## Rattus norvegicus Hsd11b2, 11-beta-hydroxysteroid dehydrogenase type 2

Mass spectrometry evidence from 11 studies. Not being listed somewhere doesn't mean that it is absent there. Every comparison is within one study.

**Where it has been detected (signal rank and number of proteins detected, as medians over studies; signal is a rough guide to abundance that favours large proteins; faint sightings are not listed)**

kidney tubules; no. 880 of 5900 (1 study)
submandibular gland; no. 920 of 4700 (1 study)
colon; no. 580 of 1800 (1 study)
kidney; no. 1100 of 4000 (6 studies, 730 to 1400)
heart primordium; no. 1700 of 7200 (1 study)
muscle; no. 810 of 1400 (1 study)
glomerulus; no. 1800 of 6200 (1 study)
primitive heart tube; no. 3100 of 7100 (1 study)
lung; no. 3100 of 6400 (2 studies, 1800 to 4500)

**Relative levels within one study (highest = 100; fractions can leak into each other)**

kidney 100, lung 4
kidney 100, lung 5

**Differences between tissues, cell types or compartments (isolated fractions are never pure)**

kidney vs lung, in Rattus norvegicus: 13x higher (n=8, technical repeats)
kidney vs liver, in Rattus norvegicus: quantified only in kidney (n=3)
tubules vs glomeruli, after ex vivo perifusion, in Rattus norvegicus: 4.2x higher (n=3)
lung vs kidney, in Rattus norvegicus: 20x lower (n=4)
skeletal muscle vs liver, both fresh frozen, in Rattus norvegicus: 4.2x higher (n=4)
testis vs kidney, in Rattus norvegicus: quantified only in kidney (n=4)